# Cricetulus griseus I79_016400 Inhibitor of nuclear factor kappa-B kinase subunit alpha

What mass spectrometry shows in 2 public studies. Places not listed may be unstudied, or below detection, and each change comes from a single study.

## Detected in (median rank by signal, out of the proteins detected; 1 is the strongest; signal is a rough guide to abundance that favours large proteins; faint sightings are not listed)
* CHO-K1 cells; #1300 of 5000 (2 studies, 1100 to 1500)
* CHO-K1GS cells; #2200 of 4700 (1 study)

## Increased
* stationary phase (168 h) vs exponential growth phase (96 h) [non-antibody-producing CHO-K1GS cells grown in shake-flask culture]: 1.5-fold (n=4)